CHCHD2P9, Putative coiled-coil-helix-coiled-coil-helix domain-containing protein CHCHD2P9, mitochondrial in Homo sapiens [Q5T1J5]

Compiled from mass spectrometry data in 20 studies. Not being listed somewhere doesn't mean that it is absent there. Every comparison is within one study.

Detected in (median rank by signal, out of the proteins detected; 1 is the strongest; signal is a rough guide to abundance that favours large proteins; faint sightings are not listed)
• SEM cells [rank 980 of 8100 (1 study)]
• B-ALL cells [rank 590 of 1800 (1 study)]
• placental villi (Homo sapiens with Zika virus) [rank 800 of 3200 (1 study)]
• placental villi [rank 810 of 3200 (1 study)]
• Caki-1 cells [rank 980 of 2200 (1 study)]
• breast tumor [rank 1100 of 2900 (2 studies, 390 to 1900)]
• THP-1 cells (Homo sapiens with Mycobacterium marinum) [rank 1400 of 3100 (1 study)]
• glioblastoma primary cells [rank 1900 of 3200 (1 study)]
• internal thoracic artery endothelial cells [rank 2000 of 3000 (1 study)]
• SK-MEL-28 cells [rank 2100 of 3100 (1 study)]
• Ramos cells [rank 2400 of 4200 (1 study)]
• urinary bladder [rank 2700 of 4600 (1 study)]
• THP-1 macrophages [rank 3700 of 7100 (1 study)]
• THP-1 macrophages (Homo sapiens with Vaccinia virus) [rank 3700 of 7200 (1 study)]
• craniopharyngioma [rank 3300 of 5300 (1 study)]
• KCNR cells [rank 4700 of 8700 (1 study)]
• MAST109 cells [rank 5000 of 8700 (1 study)]
• SH-SY5Y cells [rank 5300 of 9000 (2 studies, 4200 to 6300)]
• Mast97 cells [rank 5400 of 8700 (1 study)]

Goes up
• 120 days of differentiation vs undifferentiated stem cells — human neocortex-derived neuroepithelial stem cell cultures — 2.5× (n=2)
• IGF1 supplementation vs none, day 5 of differentiation — primary human myotubes differentiated in culture from skeletal muscle myoblasts in serum-free medium — 2.2× (n=4)
• IGF1 supplementation vs none, day 8 of differentiation — primary human myotubes differentiated in culture from skeletal muscle myoblasts in serum-free medium — 1.8× (n=4)
• IGF1 supplementation vs none, day 10 of differentiation — primary human myotubes differentiated in culture from skeletal muscle myoblasts in serum-free medium — 2× (n=4)
• day 10 vs day 1 of differentiation, with IGF1 — primary human myotubes differentiated in culture from skeletal muscle myoblasts in serum-free medium — 2.5× (n=4)
• day 8 vs day 0 of neuronal induction, 2D culture — human ReNcell neural stem cells differentiated into neurons — 2× (n=2)
• day 18 vs day 0 of neuronal induction, 2D culture — human ReNcell neural stem cells differentiated into neurons — 1.5× (n=2)
• day 3 vs day 0 of neuronal induction, 3D culture — human ReNcell neural stem cells differentiated into neurons — 1.4× (n=2)

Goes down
• MVA infection with cytosine arabinoside (18 h) vs mock-infected — human HFFF-TERT telomerase-immortalised foreskin fibroblasts — 3.2× (n=2)
• palbociclib 6 days vs 2 days — human RPE1 cells arrested in G1 with palbociclib — 1.4× (n=3)
• palbociclib alone (enlarged) vs palbociclib plus Torin1 for 6 days — human RPE1 cells arrested in G1 with palbociclib — 1.6× (n=3)
• CTCF degradation by IAA (24 h) vs untreated — human SEM B-cell acute lymphoblastic leukemia cells carrying an auxin-inducible degron on CTCF — 1.5× (n=3)
• CTCF degradation by IAA (48 h) vs untreated — human SEM B-cell acute lymphoblastic leukemia cells carrying an auxin-inducible degron on CTCF — 1.6× (n=3)